## TMEM82 (Transmembrane protein 82) in Homo sapiens [A0PJX8]

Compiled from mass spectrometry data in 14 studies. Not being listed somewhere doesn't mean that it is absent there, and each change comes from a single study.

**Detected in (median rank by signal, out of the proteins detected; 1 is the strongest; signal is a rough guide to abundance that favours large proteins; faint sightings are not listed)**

* hepatocyte spheroids: rank 1500 of 3700 (1 study)
* hepatocytes: rank 1700 of 4100 (5 studies, 1500 to 2500)
* jejunal mucosa: rank 2800 of 6400 (1 study)
* liver: rank 2500 of 4900 (7 studies, 2200 to 3200)
* liver spheroids: rank 3800 of 5900 (1 study)
* jejunal enterocytes: rank 4100 of 6200 (1 study)

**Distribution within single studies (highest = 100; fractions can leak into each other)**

* hepatocytes 100

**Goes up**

* apical-out suspension culture vs Matrigel culture, both in differentiation medium for 6 days — human jejunal enteroids derived from adult stem cells — quantified only in Apical-out enteroids (n=4)

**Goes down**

* hepatocellular carcinoma tumor vs adjacent non-tumor tissue — liver tissue from patients with hepatocellular carcinoma — 5.6× (n=124)
* hepatocellular carcinoma tumor vs matched adjacent non-tumor tissue — liver tissue of hepatocellular carcinoma patients — 7.7× (n=8)

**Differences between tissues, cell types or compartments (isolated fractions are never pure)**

* hepatic stellate cells vs hepatocytes — Homo sapiens — quantified only in Hepatocytes (n=3)
* liver sinusoidal endothelial cells vs hepatocytes — Homo sapiens — quantified only in Hepatocytes (n=3)